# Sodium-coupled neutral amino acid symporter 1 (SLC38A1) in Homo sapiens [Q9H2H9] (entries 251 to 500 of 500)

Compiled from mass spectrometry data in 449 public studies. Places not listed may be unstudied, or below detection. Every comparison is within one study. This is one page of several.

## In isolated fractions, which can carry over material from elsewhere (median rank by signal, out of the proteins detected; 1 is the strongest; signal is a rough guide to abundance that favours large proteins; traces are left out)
SK-N-AS cells, plasma membrane  rank 370 of 4400 (1 study)
OVCAR-8 cells, cell surface  rank 200 of 1300 (1 study)
HT-1197 cells, amyloid fraction  rank 220 of 1500 (1 study)
BV-173 cells, cell surface  rank 290 of 2500 (1 study)
SUP-B15 cells, cell surface  rank 290 of 2300 (1 study)
NLF cells, plasma membrane  rank 410 of 4300 (1 study)
SK-N-BE(2)-C cells, plasma membrane  rank 450 of 4900 (1 study)
lung adenocarcinoma cell lines, membranes  rank 300 of 2200 (1 study)
MM.1S cells, cell surface  rank 360 of 2900 (1 study)
ARPE-19 cells, extracellular vesicles  rank 280 of 1700 (1 study)
L363 cells, cell surface  rank 390 of 3000 (1 study)
A549 cells, late endosomes (Homo sapiens with Influenza A virus)  rank 670 of 7200 (1 study)
HEK293T cells, lysosomes  rank 440 of 2700 (1 study)
plasma cells, cell surface  rank 500 of 3500 (1 study)
PANC-1 cells, extracellular vesicles  rank 440 of 2500 (1 study)
MCF7 cells, extracellular vesicles  rank 270 of 940 (1 study)
HaCaT cells, cell surface  rank 300 of 1100 (1 study)
NB-EBC1 cells, plasma membrane  rank 650 of 5000 (1 study)
LAPC-4 cells, extracellular vesicles  rank 740 of 5600 (1 study)
A549 cells, early endosomes (Homo sapiens with Influenza A virus)  rank 860 of 7400 (1 study)
HCT116 cells, membranes  rank 620 of 3800 (1 study)
SH-SY5Y cells, cell surface  rank 510 of 2300 (1 study)
NGP cells, plasma membrane  rank 810 of 5500 (1 study)
Jurkat cells, extracellular vesicles  rank 660 of 3600 (1 study)
IMR-5 cells, plasma membrane  rank 740 of 4500 (1 study)
BEL-1 cells, cell surface  rank 560 of 2300 (1 study)
MDA-MB-231 cells, extracellular vesicles  rank 490 of 1800 (1 study)
SH-SY5Y cells, plasma membrane  rank 870 of 4600 (1 study)
N/TERT keratinocytes, cell surface  rank 700 of 2800 (1 study)
NBL-S cells, plasma membrane  rank 920 of 4800 (1 study)
Kelly cells, plasma membrane  rank 780 of 3400 (1 study)
neuroblastoma xenograft, plasma membrane  rank 880 of 4300 (1 study)
MOLM-14 cells, extracellular vesicles  rank 720 of 2800 (1 study)
HAP1 cells, mitochondria  rank 740 of 2700 (1 study)
induced pluripotent stem cells, mitochondria-enriched membranes  rank 890 of 3300 (1 study)
HEK293T cells, microsomes  rank 1200 of 5600 (1 study)
K562 cells, lysosomes  rank 1100 of 3700 (1 study)
rhabdomyosarcoma cells, membranes  rank 1300 of 4500 (1 study)
IMR-90 cells, soluble fraction  rank 1600 of 7100 (1 study)

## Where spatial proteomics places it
plasma membrane  Flp-In 293 cells, fibroblasts, HEK293 cells, SGBS preadipocytes, CFBE41o- cells

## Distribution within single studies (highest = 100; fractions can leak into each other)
endometrium cancer cell lines 100, pleura cancer cell lines 98, ovary cancer cell lines 92, upper aerodigestive tract cancer cell lines 90, down to skin cancer cell lines 24
hCMEC/D3 cells plasma membrane 100, hCMEC/D3 cells crude membranes 61, HBMEC/ciB cells plasma membrane 15, HBMEC/ciB cells crude membranes 7
BT-549 cells 100, MCF7 cells 67, LCC2 cells 66, SK-BR-3 cells 59, down to HCC1569 cells 32
HCC1419 cells 100, MCF7 cells 85, BT-20 cells 64, SUM149PT cells 62, down to MDA-MB-157 cells 30
BT-549 cells 100, HCC2157 cells 79, MDA-MB-468 cells 58, HCC1599 cells 58, down to HCC1937 cells 40
hepatic stellate cells 100, liver sinusoidal endothelial cells 16, Kupffer cells 2
RKO cells 100, induced pluripotent stem cells 45, HT-29 cells 39
embryonic stem cells 100, embryoid bodies 57, foreskin fibroblasts 37
embryoid bodies 100, embryonic stem cells 66, foreskin fibroblasts 33
EBV B lymphoblastoid cells cell surface 100, KOPN-8 cells cell surface 82, REH cells cell surface 54, SEM cells cell surface 48, down to BEL-1 cells cell surface 10
SH-4 cells 100, SK-MEL-1 cells 45, A375 cells 19, RPMI-7951 cells 16, down to SK-MEL-3 cells 11
SU.86.86 cells 100, COR-L24 cells 84, KYSE-270 cells 50, TT cells 41
SK-N-AS cells 100, CAL-33 cells 85, Jurkat cells 66, HEK293T cells 45
HCT116 cells 100, HEK293T cells 51, RPE1 cells 30, U2OS cells 18
MCF7 cells 100, BLM cells 82, A431 cells 81, LPS141 cells 69, down to NCI-H2030 cells 17
SW1990 cells 100, Panc 10.05 cells 51, HPAC cells 35, AsPC-1 cells 29, down to MIA PaCa-2 cells 5
PH5CM-LTb1 cells 100, PH5CH-LTm cells 73, PH5CH cells 51, PLC/PRF/5 cells 49, down to SNU-182 cells 3
CaOV3 cells 100, IGROV1 cells 55, OVSAHO cells 44, NIH:OVCAR-3 cells 37, down to SK-OV-3 cells 6
MOLM-16 cells 100, NOMO-1 cells 43, K562 cells 30
fractions of HEK293T cells: REEP5-positive ER membrane vesicles 100, microsomes 38, whole 24
fractions of HEK293T cells: microsomes 100, SEC61b-positive ER membrane vesicles 80, whole 31

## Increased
human A549 lung adenocarcinoma cells; dexamethasone (1 µM, 48 h) vs untreated: 1.6× (n=4)
human A549-ACE2 cells; tubercidin vs DMSO, SARS-CoV-2 infected: 1.9× (n=4)
primary human brain astrocytes cultured from healthy cortical tissue; HIV-1 and SARS-CoV-2 co-infection vs mock: 1.3× (n=3)
primary B cells isolated from human peripheral blood and cultured; EBV infection (2 days) vs uninfected: 3.6× (n=3)
primary B cells isolated from human peripheral blood and cultured; EBV infection (4 days) vs uninfected: 4.8× (n=3)
primary B cells isolated from human peripheral blood and cultured; EBV infection (7 days) vs uninfected: 4.2× (n=3)
primary B cells isolated from human peripheral blood and cultured; EBV infection (14 days) vs uninfected: 4.3× (n=3)
primary B cells isolated from human peripheral blood and cultured; EBV infection (28 days) vs uninfected: 4× (n=3)
human CHLA-25 Ewing sarcoma cells with doxycycline-inducible EWSR1-ERG shRNA; doxycycline-induced EWSR1-ERG knockdown vs untreated: 2.1× (n=3)
primary human coronary artery endothelial cells cultured for 7 days; 1% O2 vs 20% O2 for 7 days: quantified only in 1% O2 (n=5)
10-week cortical organoids differentiated from human induced pluripotent stem cells vs human induced pluripotent stem cells (UCLiOO017-A-1 line); cortical organoids (BrainPhys medium) vs undifferentiated iPSCs: 3× (n=3)
cultured human cells (FamC set); Torin plus ATR inhibitor vs Torin alone: 1.5× (n=4)
cultured human cells (FamB set); Torin plus ATR inhibitor vs Torin alone: 1.7× (n=4)
human neural stem cells differentiated in culture for 14 days vs human neural stem cells in culture; 14 days of differentiation (PBS) vs undifferentiated: 1.9× (n=3)
human DU145 prostate cancer cells; GC7 vs untreated: 1.6× (n=3)
embryoid bodies differentiated from human HS980 embryonic stem cells vs human HS980 embryonic stem cells; embryoid body differentiation vs undifferentiated stem cells: 1.5× (n=3)
human Hap1 cells; chloroquine vs untreated: 1.4× (n=2)
human HEK cells with inducible His-tagged SPG7; doxycycline-induced SPG7 E409Q vs uninduced (DMSO): 1.9× (n=5)
human HEK293T cells; ATP5PD knockout vs wild type: 1.6× (n=3)
human Hep3B hepatoma cells with endogenous PNPLA3 (HiBiT-tagged); PNPLA3-I148M vs wild-type PNPLA3: 1.4× (n=8)
human HFF-1 foreskin fibroblasts; HCMV infection (72 h) vs mock, in wild-type cells: 1.5× (n=4)
human HFF-1 foreskin fibroblasts; HCMV infection (48 h) vs mock, in ZAP knockout cells: 1.5× (n=4)
human HT-1080 cells; NCGC-6782 (1 µM, 24 h) vs DMSO: 1.8× (n=4)
human induced pluripotent stem cells 201B7 vs human dermal fibroblasts HDF1388 in culture; iPSC 201B7 vs parental dermal fibroblasts: quantified only in iPSC (n=3)
lysosomes isolated by Lyso-IP from human K562 CRISPRi cells (total lysosomal extract); MYLIP knockdown vs non-targeting control: 1.5× (n=3)
lysosomes isolated by Lyso-IP from human K562 CRISPRi cells (total lysosomal extract); ATP6V1E1 knockdown vs non-targeting control: 1.8× (n=3)
human LNCaP cells; compound T (48 h) vs DMSO: 1.5× (n=3)
early-stage non-small cell lung cancer tumours; squamous cell carcinoma vs adenocarcinoma: 1.8× (n=32)
early-stage non-small cell lung cancer tumours; large cell neuroendocrine carcinoma vs adenocarcinoma: 2.8× (n=10)
human LX-2 hepatic stellate cell line lysates; TGF-β1 vs untreated: 1.7× (n=6)
human MCF-7 breast cancer cells FACS-sorted from 3D spheroids; co-culture with neural progenitor cells vs spheroids alone: 1.5× (n=4)
human MCF7 breast cancer cells; long-term estrogen-deprived (LTED) vs parental, both serum-starved and unstimulated: 2.3× (n=3)
human MCF7 breast cancer cells; long-term estrogen-deprived (LTED) cells in their own estrogen-free medium vs parental cells in normal medium: 2.5× (n=3)
human MCF7 breast cancer cells; tamoxifen-resistant (TAMR) cells with 4-hydroxytamoxifen vs parental cells in normal medium: 1.6× (n=3)
human MCF7 breast cancer cells; long-term estrogen deprivation vs parental regular medium: 2.6× (n=3)
human MDA-MB-231 triple-negative breast cancer cells; TR-57 (150 nM, 48 h) vs DMSO vehicle: 2.9× (n=11)
human MIA PaCa-2 pancreatic cancer cells; JPH203 vs untreated: 1.3× (n=3)
human NCI-H1944 lung adenocarcinoma cells; IFN-γ (48 h) vs no IFN-γ, both with negative control siRNA: 2× (n=3)
human NCI-H1944 lung adenocarcinoma cells; IFN-γ (48 h) vs no IFN-γ, both with PTP4A1 siRNA: 2.1× (n=3)
human epithelial ovarian cancer cells; re-adherent cells vs spheroids: 1.4× (n=3)
human PC3 prostate cancer cells vs human RWPE-1 benign prostate epithelial cells; PC3 prostate cancer cells vs benign RWPE-1 cells, both in MEM: 1.9× (n=3)
human PC3 cells; compound T (48 h) vs DMSO: 1.5× (n=3)
human PC-3 prostate cancer cells; β-boswellic acid (50 µM, 48 h) vs untreated: 1.7× (n=3)
in vitro differentiated human SGBS adipocytes; 10 µM TBBPA vs DMSO (8 days): 2.1× (n=4)
PMA-differentiated human THP-1 macrophages; MVA infection (12 h) vs mock-infected (12 h): 1.5× (n=2)
small extracellular vesicles from human triple-negative breast cancer cells; chloroquine vs untreated: 2× (n=3)

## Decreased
human A375 melanoma cells; vemurafenib (24 h) vs untreated: quantified only in untreated (n=3)
human A431 epidermoid carcinoma cells; gefitinib (48 h) vs untreated, both with control siRNA: 1.5× (n=3)
human A549 cells; influenza A virus infection (18 h) vs mock: 1.8× (n=3)
human BT-20 breast cancer cells; CD44 siRNA knockdown vs control: 1.3× (n=3)
human BT-549 breast cancer cells vs human MCF-10A breast epithelial cells; BT-549 triple-negative breast cancer cells vs non-tumorigenic MCF-10A cells: 4.5× (n=9)
embryoid bodies differentiated from human hi12 iPSCs vs human hi12 induced pluripotent stem cells; embryoid bodies vs iPSCs: 1.6× (n=3)
embryoid bodies differentiated from human H9 embryonic stem cells vs human H9 embryonic stem cells; embryoid body differentiation vs undifferentiated stem cells: 1.8× (n=3)
human HCCLM3 hepatocellular carcinoma cells; TGFB1 (10 ng/mL, 48 h) vs untreated: 8.5× (n=3)
human HEK293T cells; chronic heat stress 39 °C for 4 days vs 37 °C, wild type: 2.8× (n=3)
human HEK293T cells; chronic heat stress 39 °C for 1 day vs 37 °C, Hsp90α knockout: 1.8× (n=3)
human HEK293T cells; chronic heat stress 39 °C for 4 days vs 37 °C, Hsp90α knockout: 3.2× (n=3)
human HEK293T cells; chronic heat stress 39 °C for 4 days vs 37 °C, Hsp90β knockout: 2.2× (n=3)
human HL-60 acute myeloid leukemia cells; venetoclax-azacitidine resistant subline vs parental: 2.3× (n=4)
human Hs578T breast cancer cells; CD44 siRNA knockdown vs control: 1.9× (n=3)
human HT-1080 fibrosarcoma cells; miR-940 overexpression vs control pre-miR transfection: 1.7× (n=4)
human HT-29 colorectal adenocarcinoma cells; 25 µM mitragynine (24 h) vs DMSO vehicle: 1.6× (n=5)
proliferative early-passage human IMR90 lung fibroblasts; Inflachromene (5 days) vs untreated: 1.6× (n=3)
human iPSC-derived endothelial cells vs human induced pluripotent stem cells; iPSC-derived endothelial cells (day 21) vs undifferentiated iPSCs: 6.2× (n=3)
human induced pluripotent stem cells differentiated into keratinocytes in culture; day 17 of differentiation vs day 0: 2.5× (n=5)
human iPSC-derived (KOLF2.1J) neurons differentiated for 21 days; HSV-1 (MOI 1, 5 days) vs mock infection: 1.6× (n=3)
human JeKo-1 mantle cell lymphoma cells with CRISPR activation; CTL019 CAR-T cells (3 days) vs no CAR-T cells, non-targeting control: 2.7× (n=3)
human K029A melanoma cells; chronic BRAF-inhibitor resistant vs parental, both DMSO-treated: 1.3× (n=3)
human K562 cells stably transduced with a lentiviral vector; LIN28A overexpression vs empty vector: 1.7× (n=3)
immortalized human KM155C25 skeletal muscle satellite cells; differentiation day 3 (72 h) vs proliferating myoblasts (day -1): 1.3× (n=3)
immortalized human KM155C25 skeletal muscle satellite cells; differentiation day 4 (96 h) vs proliferating myoblasts (day -1): 1.4× (n=3)
human LUHMES cells differentiated towards neurons in culture; day 15 of differentiation vs day 0, wild type: 2.1× (n=3)
membrane proteins from human lung adenocarcinoma cell lines; CL1-5 cell line vs CL1-0 cell line: 11× (n=3)
human MCF10A cells; TGF-β1 (10 days) vs untreated: 1.6× (n=2)
mitochondria isolated from human MCF-7 cells; hypoxia (1% O2) vs normoxia: 2.5×
human MDA-MB-231 breast cancer cells; CD44 siRNA knockdown vs control: 2.2× (n=3)
human MDA-MB-231 breast cancer cells; Melbourne Medium vs conventional DMEM, both in 2D culture: 1.5× (n=4)
human MDA-MB-231 breast cancer cells vs human MCF-10A breast epithelial cells; MDA-MB-231 triple-negative breast cancer cells vs non-tumorigenic MCF-10A cells: 5.5× (n=9)
human MOLM-14 acute myeloid leukemia cells; 100 nM crenolanib vs DMSO control: 2× (n=3)
human MOLM-14 acute myeloid leukemia cells; crenolanib plus HPI-1 combination vs DMSO control: 2.5× (n=3)
extracellular vesicles secreted by human MOLM-14 acute myeloid leukemia cells; 100 nM crenolanib vs DMSO control: 1.8× (n=3)
extracellular vesicles secreted by human MOLM-14 acute myeloid leukemia cells; 10 nM crenolanib plus 50 nM HPI-1 vs DMSO control: 1.6× (n=3)
human PaTu-8902 pancreatic cancer cells; 5 uM brequinar (24 h) vs DMSO: 1.4× (n=3)
patient-derived organoids from metastatic prostate cancer (line B110L); olaparib plus abiraterone (24 h) vs untreated: 1.7× (n=2)
human ReNcell neural stem cells differentiated into neurons; day 3 vs day 0 of neuronal induction, 2D culture: 2.9× (n=2)
human ReNcell neural stem cells differentiated into neurons; day 8 vs day 0 of neuronal induction, 2D culture: 4.2× (n=2)
human ReNcell neural stem cells differentiated into neurons; day 18 vs day 0 of neuronal induction, 2D culture: 2.2× (n=2)
human SEM B-cell acute lymphoblastic leukemia cells carrying an auxin-inducible degron on CTCF; CTCF degradation by IAA (48 h) vs untreated: 1.5× (n=3)
human SH-SY5Y neuroblastoma cells; differentiated vs undifferentiated, wild type: quantified only in Undiff WT (n=3)
human pluripotent stem cells differentiating into cerebral organoids; 4 days vs 0 min of differentiation: 1.9× (n=4)
human pluripotent stem cells differentiating into cerebral organoids; 8 days vs 0 min of differentiation: 2.3× (n=4)
human SW1222 colorectal cancer cells; hypoxia vs normoxia, both at pH 6.4: 2.8× (n=3)
human SW1222 colorectal cancer cells; acidic pH 6.4 vs pH 7.4, both in hypoxia: 2.7× (n=3)
human naive pluripotent stem cells differentiated in 2D culture toward trophectoderm; 2% DMSO vs N2B27 medium without DMSO: 1.6×

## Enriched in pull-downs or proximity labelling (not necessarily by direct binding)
streptavidin pull-downs from human A2780 ovarian cancer cells expressing mycBirA*; mycBirA*-Rab25 vs mycBirA* alone: quantified only in Rab25 (n=4)
PhastID proximity-labeling streptavidin pull-downs from human A549 cells; wild-type KRAS PhastID pull-down vs no-bait control: 140× (n=3)
PhastID proximity-labeling streptavidin pull-downs from human A549 cells; KRAS G12C PhastID pull-down vs no-bait control: 140× (n=3)
PhastID proximity-labeling streptavidin pull-downs from human A549 cells; KRAS G12D PhastID pull-down vs no-bait control: 92× (n=3)
PhastID proximity-labeling streptavidin pull-downs from human A549 cells; KRAS G12V PhastID pull-down vs no-bait control: 34× (n=3)
streptavidin pull-downs of biotinylated proteins from CD9-knockout human A549 lung epithelial cells; CD9-TurboID vs cytosolic TurboID, 60 min biotin: quantified only in CD9 uninfected 60 min (n=3)
streptavidin pull-downs from human cells expressing MyrPalm-BirA*; biotin vs no biotin in MyrPalm-BirA* cells: quantified only in MyrPalm plus biotin (n=4)
streptavidin pull-downs from human cells expressing MyrPalm-BirA* vs streptavidin pull-downs from human cells expressing BirA*; MyrPalm-BirA* with biotin vs non-targeted BirA*: quantified only in MyrPalm plus biotin (n=3)
streptavidin pull-downs from sucrose-gradient fractions of human cells expressing MyrPalm-BirA*; biotin vs no biotin in MyrPalm-BirA* cells: quantified only in MyrPalm plus biotin (n=3)
streptavidin pull-downs from sucrose-gradient fractions of human cells expressing MyrPalm-BirA* vs streptavidin pull-downs from sucrose-gradient fractions of human cells expressing BirA*; MyrPalm-BirA* with biotin vs non-targeted BirA*: quantified only in MyrPalm plus biotin (n=2)
tagged-bait pull-downs from human Flp-In T-REx 293 cells; ADAR1 p150 EAA mutant bait vs GFP control bait, no interferon: 4.2× (n=3)
anti-FLAG pull-downs from human HaCaT keratinocytes expressing FLAG-tagged dengue virus envelope protein; wild-type envelope pull-down vs control pull-down: 8.5× (n=3)
anti-FLAG pull-downs from human HaCaT keratinocytes expressing FLAG-tagged dengue virus envelope protein; E273T envelope pull-down vs control pull-down: 15× (n=3)
Sec61b pull-downs from human HEK293 cells; wild-type Sec61b pull-down vs control pull-down: quantified only in Sec61b WT (n=2)
Sec61b pull-downs from human HEK293 cells; wild-type Sec61b pull-down with ER stress-inducing drug vs control pull-down: quantified only in Sec61b WT + drug (n=2)
anti-FLAG pull-downs from human HEK293 cells; FLAG-ACAD11 pull-down vs empty vector control pull-down: 19× (n=5)
BirA*-FLAG bait BioID streptavidin pull-downs from human Flp-In T-REx 293 cells; Kir2.1 wild-type BioID vs transmembrane control BioID: 14× (n=3)
BirA*-FLAG bait BioID streptavidin pull-downs from human Flp-In T-REx 293 cells; Kir2.1 Δ314-315 mutant BioID vs transmembrane control BioID: 7.4× (n=3)
anti-FLAG pull-downs from human Flp-In T-REx HEK293 cells inducibly expressing V5-FLAG-tagged GCase or empty vector; wild-type GCase pull-down vs empty vector control: 11× (n=2)
anti-FLAG pull-downs from human Flp-In T-REx HEK293 cells inducibly expressing V5-FLAG-tagged GCase or empty vector; E326K GCase pull-down vs empty vector control: 13× (n=2)
anti-FLAG pull-downs from human Flp-In T-REx HEK293 cells inducibly expressing V5-FLAG-tagged GCase or empty vector; L444P GCase pull-down vs empty vector control: 11× (n=2)
streptavidin pull-downs from human Flp-In T-REx HEK293 cells expressing BirA* fusion proteins, treated with tetracycline and biotin; EPHB6-BirA*-FLAG pull-down vs YFP-BirA*-FLAG control: quantified only in EPHB6 bait (n=3)
streptavidin pull-downs of biotinylated proteins from human HEK293 cells; TurboID-CFTR WT pull-down vs non-transfected cells: quantified only in TurboID-CFTR WT (n=4)
Strep-Tactin pull-downs from human HEK293 Jump-In cells expressing Strep-HA tagged bait; SLC6A8 wild-type pull-down vs GFP alone: quantified only in SLC6A8 WT (n=2)
streptavidin pull-downs of miniTurbo proximity labelling in human Flp-In T-REx 293 cells; LYN-miniTurbo pull-down vs GFP-miniTurbo, both DMSO: 6.8× (n=3)
streptavidin pull-downs of biotinylated proteins from human Flp-In T-REx 293 cells expressing TurboID fusions; TurboID-TMEM192 vs cytosolic TurboID-NES, both after starvation and replenishment: 6.1× (n=3)
lysosome immunoprecipitations from human 293T cells expressing tagged TMEM192; TMEM192-3xHA vs TMEM192-2xFLAG IP, in parental cells: quantified only in PAR HA LysoIP (n=4)
cell surface of human 293T cells; biotinylated glycoproteins vs non-biotinylated background, parental cells: 130× (n=4)
cell surface of human 293T cells; biotinylated glycoproteins vs non-biotinylated background, TECPR2 mutant cells: 100× (n=4)
probe-labelled, click-enriched proteins from human HEK293T cells overexpressing ZDHHC15; ZDHHC15(Y184G) vs wild-type ZDHHC15, both labelled with 20-cPr probe: quantified only in Y184G mutant (n=4)
probe-labelled, click-enriched proteins from human HEK293T cells overexpressing ZDHHC20; ZDHHC20(Y181G) vs wild-type ZDHHC20, both labelled with 18-Bz probe: 2.5× (n=4)
anti-GFP BiCAP pull-downs from human HEK293T cells co-expressing V1 and V2 constructs; FAM134B BiCAP pull-down vs control vector pull-down: 2.3× (n=3)
acyl-biotin exchange pull-downs from human HEK293T cells; with hydroxylamine vs without hydroxylamine: quantified only in with hydroxylamine (n=2)
streptavidin pull-downs from human HEK293 T-REx cells expressing BirA*-FLAG fusions, induced with tetracycline and treated with biotin; EPHA2-BirA*-FLAG BioID vs YFP-BirA*-FLAG control: quantified only in EPHA2 BioID (n=3)
anti-FLAG pull-downs from human Huh7 cells expressing FLAG-tagged dengue virus envelope protein; wild-type envelope pull-down vs control pull-down: 8.6× (n=3)
anti-FLAG pull-downs from human Huh7 cells expressing FLAG-tagged dengue virus envelope protein; E273T envelope pull-down vs control pull-down: 10× (n=3)
streptavidin pull-downs of miniTurbo proximity labelling in human KBM7 cells; APH1A-miniTurbo pull-down vs GFP-miniTurbo, both DMSO: 2.3× (n=3)
anti-GFP pull-downs from human MCF-7 cells overexpressing GFP-tagged proteins vs anti-GFP pull-downs from human MCF-7 cells overexpressing GFP; GFP-TSPN6 pull-down vs GFP alone: 6× (n=4)
probe-labelled, click-enriched proteins from human PANC-1 cells overexpressing ZDHHC15; ZDHHC15(Y184G) vs wild-type ZDHHC15, both labelled with 20-cPr probe: quantified only in Y184G mutant (n=4)
probe-labelled, click-enriched proteins from human PANC-1 cells overexpressing ZDHHC20; ZDHHC20(Y181G) vs wild-type ZDHHC20, both labelled with 18-Bz probe: quantified only in Y181G mutant (n=4)
NeutrAvidin pull-downs from polarized human T84 cell monolayers on transwell inserts; basolateral biotinylated pull-down vs non-biotinylated background: 4.9× (n=4)
streptavidin pull-downs from human U87MG glioma cells; endocytosed biotinylated capture vs control capture, normoxia: quantified only in Endocytosed normoxia (n=3)
streptavidin pull-downs from human U87MG glioma cells; endocytosed biotinylated capture vs control capture, hypoxia: quantified only in Endocytosed hypoxia (n=3)
anti-Cav-1 pull-downs from human XG-21 myeloma cells vs anti-IgG isotype control pull-downs from human XG-21 myeloma cells; Cav-1 pull-down vs IgG isotype control pull-down: quantified only in Cav-1 IP (n=5)

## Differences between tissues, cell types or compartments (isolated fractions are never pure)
Homo sapiens A549 cells; late vs early endosomes, infected without amphotericin B: 1.5× higher (n=3)
Homo sapiens CD4+ T cells; membrane/organelle fraction vs cytosol, resting cells: 3.8× higher (n=3)
Homo sapiens; fibroblasts vs iPSCs: 1.8× lower (n=3)
Homo sapiens; foreskin fibroblasts vs H9 embryonic stem cells: 2.7× lower (n=3)
Homo sapiens; foreskin fibroblasts vs HS980 embryonic stem cells: 2× lower (n=3)
Homo sapiens plasma membrane; HBMEC/ciB vs hCMEC/D3 plasma membrane: 6.7× lower (n=3)
Homo sapiens; immortalized HCMEC/D3 cells vs primary HBMVEC: 1.8× higher (n=3)
human HEK293T cells expressing cleavable epitope-tagged SEC61b; microsomes vs cell lysate: 2.9× higher (n=3)
Homo sapiens; hepatic stellate cells vs hepatocytes: quantified only in Stellate cells (n=3)
Homo sapiens; HLE cells vs PH5CH hepatocytes: 2× lower (n=3)
Homo sapiens; HUVECs vs iPSCs: quantified only in iPSC (n=3)
Homo sapiens; hiPS cells vs HEK293 cells, both carrying inducible KRAB-dCas9: 10× higher (n=3)
extracellular vesicles from conditioned medium of human Jurkat cells; 30,000 g pellet vs 10,000 g pellet: 2.9× higher (n=3)
extracellular vesicles from conditioned medium of human Jurkat cells; 100,000 g pellet vs 10,000 g pellet: 4.8× higher (n=3)
Homo sapiens; KURAMOCHI vs CAOV3 cells: 6.2× lower (n=6)
Homo sapiens; ductal organoids vs exocrine tissue: quantified only in Exocrine tissue (n=2)
Homo sapiens; RKO cells vs iPSCs: 2.2× higher (n=3)
human SW480 colorectal cancer cells; small extracellular vesicles vs cell lysate: quantified only in SW480 sEV (n=3)
human SW480 colorectal cancer cells; large extracellular vesicles vs cell lysate: quantified only in SW480 lEV (n=3)
human SW620 colorectal cancer cells; small extracellular vesicles vs cell lysate: quantified only in SW620 sEV (n=3)

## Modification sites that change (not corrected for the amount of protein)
K60 ubiquitination (GlyGly-Lys) (Q9H2H9): human A549-ACE2 cells; SARS-CoV-2 infection (24 h) vs mock: 3.7× higher (n=4)
S25 and/or S28 phosphorylation (Q9H2H9): human OVCAR5 ovarian cancer cells; cisplatin for 24 h vs untreated, V5-CT45 cells: 2.1× higher (n=4)
S49 phosphorylation (Q9H2H9): human Jurkat T cells; activation for 6 h vs unstimulated: 3.2× lower (n=3)
S49 phosphorylation (Q9H2H9): human MCF-7 breast cancer cells; FGF4 (1 h) vs untreated: 1.7× higher (n=3)
S49 phosphorylation (Q9H2H9): human PANC-1 pancreatic carcinoma cells; vvDD-IL2 vaccinia virus infection vs mock: 1.4× higher (n=4)
S49 phosphorylation (Q9H2H9): human pluripotent stem cells differentiating into cerebral organoids; 8 days vs 0 min of differentiation: 2.2× lower (n=4)
S52 phosphorylation (Q9H2H9): human 59M ovarian cancer cells; CT45 siRNA vs control siRNA, untreated: 1.7× higher (n=4)
S52 phosphorylation (Q9H2H9): human BE(2)-C MYCN-amplified neuroblastoma cells; vincristine vs untreated: 1.7× lower (n=3)
S52 phosphorylation (Q9H2H9): human cardiac myocytes (HCM) in culture; 10% serum (10 min) vs untreated: 2.6× lower (n=4)
S52 phosphorylation (Q9H2H9): human NCI-H358 lung cancer cells; MRTX1257 (24 h) vs DMSO: 2.4× lower (n=4)
S52 phosphorylation (Q9H2H9): left ventricle myocardium of adult humans; advanced heart failure vs non-failing control: 3.3× lower (n=8)
S52 phosphorylation (Q9H2H9): human foreskin fibroblast HFF-1 cells; monkeypox virus infection (12 h) vs mock: 1.9× higher (n=5)
S52 phosphorylation (Q9H2H9): human foreskin fibroblast HFF-1 cells; monkeypox virus infection (24 h) vs mock: 2.3× higher (n=5)
S52 phosphorylation (Q9H2H9): human MIA PaCa-2 pancreatic cancer cells; MRTX1257 (24 h) vs DMSO: 1.5× lower (n=4)
S52 phosphorylation (Q9H2H9): human PANC-1 pancreatic carcinoma cells; vvDD-IL2 vaccinia virus infection vs mock: 1.4× higher (n=4)
S52 phosphorylation (Q9H2H9): differentiated human SGBS adipocytes at day 12; 2 µM rosiglitazone vs solvent control: 2.1× lower (n=4)
S52 phosphorylation (Q9H2H9): human SH-SY5Y neuroblastoma cells, serum-starved for 4 h; IGF-1 (10 nM, 15 min) vs unstimulated: 1.5× higher (n=6)
S52 phosphorylation (Q9H2H9): human pluripotent stem cells differentiating into cerebral organoids; 4 days vs 0 min of differentiation: 1.8× lower (n=4)
S52 phosphorylation (Q9H2H9): human pluripotent stem cells differentiating into cerebral organoids; 8 days vs 0 min of differentiation: 2.4× lower (n=4)
S56 phosphorylation (Q9H2H9): human 59M ovarian cancer cells; CT45 siRNA vs control siRNA, untreated: 2.7× higher (n=4)
S56 phosphorylation (Q9H2H9): human 59M ovarian cancer cells; CT45 siRNA vs control siRNA, carboplatin: 3.5× higher (n=4)
S56 phosphorylation (Q9H2H9): human foreskin fibroblast HFF-1 cells; monkeypox virus infection (12 h) vs mock: 1.9× higher (n=5)
S56 phosphorylation (Q9H2H9): human foreskin fibroblast HFF-1 cells; monkeypox virus infection (24 h) vs mock: 2.3× higher (n=5)
S56 phosphorylation (Q9H2H9): human MCF-7 breast cancer cells; FGF4 (1 h) vs untreated: 4.2× higher (n=3)
S56 phosphorylation (Q9H2H9): human OVCAR5 ovarian cancer cells; cisplatin for 24 h vs untreated, V5-CT45 cells: 1.6× higher (n=4)
S56 phosphorylation (Q9H2H9): human PANC-1 pancreatic carcinoma cells; vvDD-IL2 vaccinia virus infection vs mock: 1.4× higher (n=4)
S56 phosphorylation (Q9H2H9): human pluripotent stem cells differentiating into cerebral organoids; 4 days vs 0 min of differentiation: 1.7× lower (n=4)
S56 phosphorylation (Q9H2H9): human pluripotent stem cells differentiating into cerebral organoids; 8 days vs 0 min of differentiation: 2.3× lower (n=4)
S56 phosphorylation (Q9H2H9): human SW-480 colorectal adenocarcinoma cells; LB-100 (4 µM, 12 h) vs untreated: 1.6× higher (n=4)
T54 phosphorylation (Q9H2H9): human PANC-1 pancreatic carcinoma cells; vvDD-IL2 vaccinia virus infection vs mock: 1.3× higher (n=4)
T54 phosphorylation (Q9H2H9): human pancreatic islets from an organ donor; GLP-1 (100 nM) vs buffer with 10 mM glucose: 1.6× higher (n=4)